== Homo sapiens Phosphoinositide 3-kinase regulatory subunit 5 (PIK3R5) [Q8WYR1] ==

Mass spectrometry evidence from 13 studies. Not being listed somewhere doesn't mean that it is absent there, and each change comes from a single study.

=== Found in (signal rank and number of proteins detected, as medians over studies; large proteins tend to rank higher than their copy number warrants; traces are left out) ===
  mature monocyte-derived dendritic cells (Homo sapiens with human herpesvirus 2) | no. 2000 of 3800 (1 study)
  mature monocyte-derived dendritic cells | no. 2300 of 3800 (1 study)
  iPSC-derived macrophages | no. 3300 of 7200 (2 studies, 2500 to 4000)
  monocyte-derived mature dendritic cells (Homo sapiens with Human alphaherpesvirus 2) | no. 2400 of 3900 (1 study)
  monocyte-derived mature dendritic cells | no. 2500 of 3900 (1 study)
  mature monocyte-derived dendritic cells (Homo sapiens with human herpesvirus 1) | no. 2500 of 3800 (1 study)
  iPSC-derived microglia | no. 3500 of 6700 (2 studies, 2600 to 4400)
  monocyte-derived macrophages | no. 3200 of 5700 (1 study)
  microglia | no. 4100 of 7200 (1 study)
  RC-K8 cells | no. 4400 of 7800 (1 study)

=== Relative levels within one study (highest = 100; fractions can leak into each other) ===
  P12-ICHIKAWA cells 100, Kasumi-10 cells 93, CCRF-HSB-2 cells 81, ALL-SIL cells 81, down to MOLT-4 cells 11

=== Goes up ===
  human acute myeloid leukaemia cells; TGS1 knockdown vs control shRNA: 1.6-fold (n=3)
  circulating blood neutrophils from adult humans; ARDS survivors (3-6 months after admission) vs healthy controls: 2.7-fold (n=8)

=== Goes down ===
  primary B cells isolated from human peripheral blood and cultured; EBV infection (2 days) vs uninfected: 1.6-fold (n=3)

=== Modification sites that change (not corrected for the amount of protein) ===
  S458 phosphorylation (Q8WYR1): primary human monocyte-derived macrophages differentiated in vitro from blood CD14+ monocytes; M2a (M-CSF, then IL-4 and IL-13) vs M1 (GM-CSF, then LPS and IFN-γ): 3.2-fold higher (n=4)